GDPD1 (Glycerophosphodiester phosphodiesterase domain-containing protein 1) in Gallus gallus

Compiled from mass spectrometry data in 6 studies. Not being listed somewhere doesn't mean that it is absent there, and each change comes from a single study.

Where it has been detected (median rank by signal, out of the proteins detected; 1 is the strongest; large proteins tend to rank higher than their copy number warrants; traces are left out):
- brain: #1800 of 6300 (1 study)
- liver: #2000 of 5300 (1 study)
- DT40 cells: #2300 of 4100 (1 study)
- midbrain: #3300 of 5800 (1 study)
- chondrogenic micromass culture: #3500 of 5900 (1 study)

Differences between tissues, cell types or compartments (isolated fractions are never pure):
- migrasomes (collagen) vs cell body — Gallus gallus embryo cells — 3.8x higher (n=3)